**Effect of dexamethasone on glucocorticoid receptor proximity partners in human Flp-In T-REx 293 cells (BioID) [1-226 of 452]**

The glucocorticoid receptor (GR, NR3C1) sits in the cytoplasm bound to chaperones until a glucocorticoid binds it, after which it enters the nucleus and engages chromatin and transcriptional coregulators. BirA*-tagged human GR was induced in HEK293-derived Flp-In T-REx cells with biotin, and cells were given either the synthetic glucocorticoid dexamethasone or vehicle. Biotinylated neighbours from the two treatments were compared.

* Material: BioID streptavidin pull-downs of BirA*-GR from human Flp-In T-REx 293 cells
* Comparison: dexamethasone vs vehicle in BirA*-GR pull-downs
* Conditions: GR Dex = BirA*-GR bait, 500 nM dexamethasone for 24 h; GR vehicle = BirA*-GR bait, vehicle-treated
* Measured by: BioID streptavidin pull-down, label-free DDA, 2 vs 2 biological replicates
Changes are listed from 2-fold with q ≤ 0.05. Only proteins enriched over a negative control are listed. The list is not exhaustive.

Of 1845 proteins tested, 406 were higher and 46 lower in “GR Dex” than in “GR vehicle”.

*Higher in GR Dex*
ZNF318 (Zinc finger protein 318): 5300x, 2/2 agree; SMARCB1 (SWI/SNF-related matrix-associated actin-dependent regulator of chromatin subfamily B member 1): 4300x, 2/2 agree; TBL1XR1 (F-box-like/WD repeat-containing protein TBL1XR1): 2500x, 2/2 agree; DIDO1 (Death-inducer obliterator 1): 2500x, 2/2 agree; MGA (MAX gene-associated protein): 1700x, 2/2 agree; SIN3A (Paired amphipathic helix protein Sin3a): 1300x, 2/2 agree; ACTL6A (Actin-like protein 6A): 850x, 2/2 agree; ARID1B (AT-rich interactive domain-containing protein 1B): 790x, 2/2 agree; EXOSC10 (Exosome complex component 10): 640x, 2/2 agree; PSPC1 (Paraspeckle component 1): 620x, 2/2 agree; SUPT7L (STAGA complex 65 subunit gamma): 540x, 2/2 agree; PAXIP1 (PAX-interacting protein 1): 520x, 2/2 agree; ADNP (Activity-dependent neuroprotector homeobox protein): 410x, 2/2 agree; KDM1A (Lysine-specific histone demethylase 1A): 400x, 2/2 agree; ARID1A (AT-rich interactive domain-containing protein 1A): 390x, 2/2 agree; POLR2A (DNA-directed RNA polymerase II subunit RPB1): 380x, 2/2 agree; MDC1 (Mediator of DNA damage checkpoint protein 1): 350x, 2/2 agree; HDAC1 (Histone deacetylase 1): 320x, 2/2 agree; RPRD1B (Regulation of nuclear pre-mRNA domain-containing protein 1B): 320x, 2/2 agree; YEATS2 (YEATS domain-containing protein 2): 310x, 2/2 agree; SMARCC2 (SWI/SNF complex subunit SMARCC2): 300x, 2/2 agree; DPF2 (Zinc finger protein ubi-d4): 290x, 2/2 agree; BRD4 (Bromodomain-containing protein 4): 290x, 2/2 agree; DMAP1 (DNA methyltransferase 1-associated protein 1): 260x, 2/2 agree; PAF1 (RNA polymerase II-associated factor 1 homolog): 220x, 2/2 agree; RBM25 (RNA-binding protein 25): 220x, 2/2 agree; YLPM1 (YLP motif-containing protein 1): 210x, 2/2 agree; ZMYM2 (Zinc finger MYM-type protein 2): 200x, 2/2 agree; KDM3B (Lysine-specific demethylase 3B): 200x, 2/2 agree; CHD7 (Chromodomain-helicase-DNA-binding protein 7): 190x, 2/2 agree.
MTA2 (Metastasis-associated protein MTA2): 190x, 2/2 agree; SENP6 (Sentrin-specific protease 6): 170x, 2/2 agree; CWC15 (Spliceosome-associated protein CWC15 homolog): 150x, 2/2 agree; SF3B2 (Splicing factor 3B subunit 2): 140x, 2/2 agree; MTA1 (Metastasis-associated protein MTA1): 120x, 2/2 agree; RBM10 (RNA-binding protein 10): 120x, 2/2 agree; CUX1 (Homeobox protein cut-like 1): 120x, 2/2 agree; JMJD1C (Probable JmjC domain-containing histone demethylation protein 2C): 110x, 2/2 agree; CHD4 (Chromodomain-helicase-DNA-binding protein 4): 110x, 2/2 agree; NACC1 (Nucleus accumbens-associated protein 1): 100x, 2/2 agree; CSTF2 (Cleavage stimulation factor subunit 2): 100x, 2/2 agree; LENG8 (Leukocyte receptor cluster member 8): 100x, 2/2 agree; BAZ1A (Bromodomain adjacent to zinc finger domain protein 1A): 89x, 2/2 agree; THOC6 (THO complex subunit 6): 89x, 2/2 agree; CMTR1 (Cap-specific mRNA (nucleoside-2'-O-)-methyltransferase 1): 85x, 2/2 agree; RCOR1 (REST corepressor 1): 84x, 2/2 agree; CPSF7 (Cleavage and polyadenylation specificity factor subunit 7): 81x, 2/2 agree; BAZ1B (Tyrosine-protein kinase BAZ1B): 73x, 2/2 agree; PARD3 (Partitioning defective 3 homolog): 70x, 2/2 agree; SFPQ (Splicing factor, proline- and glutamine-rich): 64x, 2/2 agree; HNRNPAB (Heterogeneous nuclear ribonucleoprotein A/B): 63x, 2/2 agree; CPSF4 (Cleavage and polyadenylation specificity factor subunit 4): 56x, 2/2 agree; FOXK1 (Forkhead box protein K1): 56x, 2/2 agree; UTP14A (U3 small nucleolar RNA-associated protein 14 homolog A): 55x, 2/2 agree; CSNK2A1/CSNK2A3 (Casein kinase II subunit alpha): 55x, 2/2 agree; BOP1 (Ribosome biogenesis protein BOP1): 45x, 2/2 agree; TOX4 (TOX high mobility group box family member 4): 41x, 2/2 agree; OGT (UDP-N-acetylglucosamine--peptide N-acetylglucosaminyltransferase 110 kDa subunit): 38x, 2/2 agree; KIF4A (Chromosome-associated kinesin KIF4A): 37x, 2/2 agree; SNRNP40 (U5 small nuclear ribonucleoprotein 40 kDa protein): 37x, 2/2 agree.
POGZ (Pogo transposable element with ZNF domain): 36x, 2/2 agree; HDAC2 (Histone deacetylase 2): 36x, 2/2 agree; PPP1R10 (Serine/threonine-protein phosphatase 1 regulatory subunit 10): 35x, 2/2 agree; MKI67 (Proliferation marker protein Ki-67): 34x, 2/2 agree; KMT2A (Histone-lysine N-methyltransferase 2A): 33x, 2/2 agree; SKP1 (S-phase kinase-associated protein 1): 31x, 2/2 agree; CDK11B (Cyclin-dependent kinase 11B): 27x, 2/2 agree; DDX42 (ATP-dependent RNA helicase DDX42): 26x, 2/2 agree; MEF2D (Myocyte-specific enhancer factor 2D): 26x, 2/2 agree; XAB2 (Pre-mRNA-splicing factor SYF1): 25x, 2/2 agree; SIN3B (Paired amphipathic helix protein Sin3b): 24x, 2/2 agree; TOP1 (DNA topoisomerase 1): 23x, 2/2 agree; TFIP11 (Tuftelin-interacting protein 11): 22x, 2/2 agree; MRPS35 (Small ribosomal subunit protein mS35): 22x, 2/2 agree; MRPL38 (Large ribosomal subunit protein mL38): 21x, 2/2 agree; DNTTIP2 (Deoxynucleotidyltransferase terminal-interacting protein 2): 21x, 2/2 agree; HCFC1 (Host cell factor 1): 19x, 2/2 agree; TCERG1 (Transcription elongation regulator 1): 19x, 2/2 agree; CSNK2A2 (Casein kinase II subunit alpha'): 18x, 2/2 agree; CHERP (Calcium homeostasis endoplasmic reticulum protein): 18x, 2/2 agree; FIP1L1 (Pre-mRNA 3'-end-processing factor FIP1): 17x, 2/2 agree; CDC5L (Cell division cycle 5-like protein): 16x, 2/2 agree; PPP4R3A (Serine/threonine-protein phosphatase 4 regulatory subunit 3A): 16x, 2/2 agree; SBNO1 (Protein strawberry notch homolog 1): 16x, 2/2 agree; RAD21 (Double-strand-break repair protein rad21 homolog): 16x, 2/2 agree; POLR2C (DNA-directed RNA polymerase II subunit RPB3): 15x, 2/2 agree; CPSF6 (Cleavage and polyadenylation specificity factor subunit 6): 14x, 2/2 agree; CBX3 (Chromobox protein homolog 3): 14x, 2/2 agree; RBBP7 (Histone-binding protein RBBP7): 14x, 2/2 agree; DHX16 (Pre-mRNA-splicing factor ATP-dependent RNA helicase DHX16): 14x, 2/2 agree.

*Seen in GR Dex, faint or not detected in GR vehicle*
SMARCE1 (SWI/SNF-related matrix-associated actin-dependent regulator of chromatin subfamily E member 1): 2/2 replicates; ARID3B (AT-rich interactive domain-containing protein 3B): 2/2 replicates; BCL7A (B-cell CLL/lymphoma 7 protein family member A): 2/2 replicates; SMARCD1 (SWI/SNF-related matrix-associated actin-dependent regulator of chromatin subfamily D member 1): 2/2 replicates; NCOA6 (Nuclear receptor coactivator 6): 2/2 replicates; GATAD2B (Transcriptional repressor p66-beta): 2/2 replicates; RBBP4 (Histone-binding protein RBBP4): 2/2 replicates; GPS2 (G protein pathway suppressor 2): 2/2 replicates; ARID3A (AT-rich interactive domain-containing protein 3A): 2/2 replicates; PCGF6 (Polycomb group RING finger protein 6): 2/2 replicates; CSNK2B (Casein kinase II subunit beta): 2/2 replicates; MBD3 (Methyl-CpG-binding domain protein 3): 2/2 replicates; MEAF6 (Chromatin modification-related protein MEAF6): 2/2 replicates; SUDS3 (Sin3 histone deacetylase corepressor complex component SDS3): 2/2 replicates.
HDAC3 (Histone deacetylase 3): 2/2 replicates; ASH2L (Set1/Ash2 histone methyltransferase complex subunit ASH2): 2/2 replicates; PHF2 (Lysine-specific demethylase PHF2): 2/2 replicates; NCOA3 (Nuclear receptor coactivator 3): 2/2 replicates; GATAD2A (Transcriptional repressor p66-alpha): 2/2 replicates; CCNT1 (Cyclin-T1): 2/2 replicates; RBBP5 (Retinoblastoma-binding protein 5): 2/2 replicates; NCOR1 (Nuclear receptor corepressor 1): 2/2 replicates; ZNF148 (Zinc finger protein 148): 2/2 replicates; TADA1 (Transcriptional adapter 1): 2/2 replicates; HMG20A (High mobility group protein 20A): 2/2 replicates; GTF2F2 (General transcription factor IIF subunit 2): 2/2 replicates; MED4 (Mediator of RNA polymerase II transcription subunit 4): 2/2 replicates; MBD2 (Methyl-CpG-binding domain protein 2): 2/2 replicates.
MED18 (Mediator of RNA polymerase II transcription subunit 18): 2/2 replicates; YEATS4 (YEATS domain-containing protein 4): 2/2 replicates; DNTTIP1 (Deoxynucleotidyltransferase terminal-interacting protein 1): 2/2 replicates; SMAP (Small acidic protein): 2/2 replicates; TRIM24 (Transcription intermediary factor 1-alpha): 2/2 replicates; BCL7B (B-cell CLL/lymphoma 7 protein family member B): 2/2 replicates; MAZ (MYC associated zinc finger protein): 2/2 replicates; SSBP3 (Single-stranded DNA-binding protein 3): 2/2 replicates; GTF2F1 (General transcription factor IIF subunit 1): 2/2 replicates; MED27 (Mediator of RNA polymerase II transcription subunit 27): 2/2 replicates; POU2F1 (POU domain, class 2, transcription factor 1): 2/2 replicates; MED8 (Mediator of RNA polymerase II transcription subunit 8): 2/2 replicates; SLX9 (Ribosome biogenesis protein SLX9 homolog): 2/2 replicates; TRPS1 (Zinc finger transcription factor Trps1): 2/2 replicates.
MED21 (Mediator of RNA polymerase II transcription subunit 21): 2/2 replicates; PNN (Pinin): 2/2 replicates; EMSY (BRCA2-interacting transcriptional repressor EMSY): 2/2 replicates; CREBBP (CREB-binding protein): 2/2 replicates; SMARCD3 (SWI/SNF-related matrix-associated actin-dependent regulator of chromatin subfamily D member 3): 2/2 replicates; EXOSC1 (Exosome complex component CSL4): 2/2 replicates; ZNF609 (Zinc finger protein 609): 2/2 replicates; PNISR (Arginine/serine-rich protein PNISR): 2/2 replicates; GSE1 (Genetic suppressor element 1): 2/2 replicates; LLPH (Protein LLP homolog): 2/2 replicates; DPF3 (Zinc finger protein DPF3): 2/2 replicates; NIPBL (Nipped-B-like protein): 2/2 replicates; SRSF5 (Serine/arginine-rich splicing factor 5): 2/2 replicates; NKX2-5 (Homeobox protein Nkx-2.5): 2/2 replicates.
SNRPB2 (U2 small nuclear ribonucleoprotein B''): 2/2 replicates; ZNF536 (Zinc finger protein 536): 2/2 replicates; BAP1 (Ubiquitin carboxyl-terminal hydrolase BAP1): 2/2 replicates; RCOR3 (REST corepressor 3): 2/2 replicates; SF3B5 (Splicing factor 3B subunit 5): 2/2 replicates; FSAF1 (40S small subunit processome assembly factor 1): 2/2 replicates; PHC3 (Polyhomeotic-like protein 3): 2/2 replicates; MED14 (Mediator of RNA polymerase II transcription subunit 14): 2/2 replicates; EXOSC5 (Exosome complex component RRP46): 2/2 replicates; CCDC174 (Coiled-coil domain-containing protein 174): 2/2 replicates; ZBTB10 (Zinc finger and BTB domain-containing protein 10): 2/2 replicates; TLE1 (Transducin-like enhancer protein 1): 2/2 replicates; SUB1 (Activated RNA polymerase II transcriptional coactivator p15): 2/2 replicates; MIDEAS (Mitotic deacetylase-associated SANT domain protein): 2/2 replicates.
TADA3 (Transcriptional adapter 3): 2/2 replicates; NELFE (Negative elongation factor E): 2/2 replicates; SUPT20H (Transcription factor SPT20 homolog): 2/2 replicates; LARP7 (La-related protein 7): 2/2 replicates; PCGF1 (Polycomb group RING finger protein 1): 2/2 replicates; PBRM1 (Protein polybromo-1): 2/2 replicates; JUN (Transcription factor Jun): 2/2 replicates; FOXK2 (Forkhead box protein K2): 2/2 replicates; MED17 (Mediator of RNA polymerase II transcription subunit 17): 2/2 replicates; BLM (RecQ-like DNA helicase BLM): 2/2 replicates; LIN54 (Protein lin-54 homolog): 2/2 replicates; SRFBP1 (Serum response factor-binding protein 1): 2/2 replicates; TET1 (Methylcytosine dioxygenase TET1): 2/2 replicates; TADA2A (Transcriptional adapter 2-alpha): 2/2 replicates.
CFDP1 (Craniofacial development protein 1): 2/2 replicates; HEXIM1 (Protein HEXIM1): 2/2 replicates; ATXN1L (Ataxin-1-like): 2/2 replicates; PRR12 (Proline-rich protein 12): 2/2 replicates; SUPT3H (Transcription initiation protein SPT3 homolog): 2/2 replicates; HNRNPUL1 (Heterogeneous nuclear ribonucleoprotein U-like protein 1): 2/2 replicates.

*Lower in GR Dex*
RPAP3 (RNA polymerase II-associated protein 3): 570x, 2/2 agree; ARFGAP1 (ADP-ribosylation factor GTPase-activating protein 1): 360x, 2/2 agree; CC2D1A (Coiled-coil and C2 domain-containing protein 1A): 180x, 2/2 agree; REPS1 (RalBP1-associated Eps domain-containing protein 1): 100x, 2/2 agree; ILKAP (Integrin-linked kinase-associated serine/threonine phosphatase 2C): 85x, 2/2 agree; CORO1C (Coronin-1C): 40x, 2/2 agree; SH3GLB2 (Endophilin-B2): 30x, 2/2 agree; HM13 (Signal peptide peptidase): 30x, 2/2 agree; STUB1 (E3 ubiquitin-protein ligase CHIP): 28x, 2/2 agree; EFHD2 (EF-hand domain-containing protein D2): 20x, 2/2 agree; CKAP5 (Cytoskeleton-associated protein 5): 20x, 2/2 agree; ARF5 (ADP-ribosylation factor 5): 12x, 2/2 agree; ANXA2/ANXA2P2 (Annexin A2): 11x, 2/2 agree; MKRN2 (E3 ubiquitin-protein ligase makorin-2): 10x, 2/2 agree; PRPS2 (Ribose-phosphate pyrophosphokinase 2): 8.7x, 2/2 agree; TES (Testin): 7.1x, 2/2 agree; NUDCD3 (NudC domain-containing protein 3): 7x, 2/2 agree; DNAJA1 (DnaJ homolog subfamily A member 1): 6.5x, 2/2 agree; BAG2 (BAG family molecular chaperone regulator 2): 6.3x, 2/2 agree; AGTPBP1 (Cytosolic carboxypeptidase 1): 6.2x, 2/2 agree; MOCS3 (Adenylyltransferase and sulfurtransferase MOCS3): 5.2x, 2/2 agree; CKB (Creatine kinase B-type): 5x, 2/2 agree; EVPL (Envoplakin): 4.9x, 2/2 agree; LRRC49 (Leucine-rich repeat-containing protein 49): 4.7x, 2/2 agree; OXSR1 (Serine/threonine-protein kinase OSR1): 4.3x, 2/2 agree; SNRPG/SNRPGP15 (Small nuclear ribonucleoprotein G): 4.3x, 2/2 agree; RAB5C (Ras-related protein Rab-5C): 3.3x, 2/2 agree.
UBA52 (Ubiquitin-ribosomal protein eL40 fusion protein): 3.1x, 2/2 agree; DDX39A (ATP-dependent RNA helicase DDX39A): 2.4x, 2/2 agree; DNM1L (Dynamin-1-like protein): 2.4x, 2/2 agree; HSPA1B/HSPA1A (Heat shock 70 kDa protein 1B): 2.2x, 2/2 agree; CPVL (Probable serine carboxypeptidase CPVL): 2x, 2/2 agree.

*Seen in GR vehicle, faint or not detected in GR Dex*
PIH1D1 (PIH1 domain-containing protein 1): 2/2 replicates; CPAP (Centrosomal P4.1-associated protein): 2/2 replicates; SIRT2 (NAD-dependent protein deacetylase sirtuin-2): 2/2 replicates; ERC1 (ELKS/Rab6-interacting/CAST family member 1): 2/2 replicates; CCDC85C (Coiled-coil domain-containing protein 85C): 2/2 replicates; AP2B1 (AP-2 complex subunit beta): 2/2 replicates; TMOD3 (Tropomodulin-3): 2/2 replicates; TACC3 (Transforming acidic coiled-coil-containing protein 3): 2/2 replicates; CARS2 (Probable cysteine--tRNA ligase, mitochondrial): 2/2 replicates; SYNJ2 (Synaptojanin-2): 2/2 replicates; LPP (Lipoma-preferred partner): 2/2 replicates; PDIA6 (Protein disulfide-isomerase A6): 2/2 replicates; TAF2 (Transcription initiation factor TFIID subunit 2): 2/2 replicates; ACTN1/ACTN4 (Alpha-actinin-1): 2/2 replicates.

With dexamethasone, GR's neighbours shift to nuclear complexes such as SWI/SNF (SMARCB1, SMARCC2, ARID1A/B, ACTL6A), SIN3A/HDAC1 and NuRD components, BRD4 and RNA polymerase II. Chaperone-associated and cytoplasmic proteins (RPAP3, PIH1D1, STUB1, BAG2, DNAJA1) fall. Much of this difference likely reflects the receptor's relocation from cytoplasm to nucleus, not new binding by a receptor that stays in one place.